NUDT13 nudix (nucleoside diphosphate linked moiety X)-type motif 13, Equus caballus

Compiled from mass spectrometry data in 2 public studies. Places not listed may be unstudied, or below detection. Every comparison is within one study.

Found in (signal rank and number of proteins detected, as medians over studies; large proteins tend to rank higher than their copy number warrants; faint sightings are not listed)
right atrium [#2600 of 3900 (2 studies, 2000 to 3200)]
right ventricle [#3000 of 4600 (1 study)]
left ventricle [#3100 of 4500 (1 study)]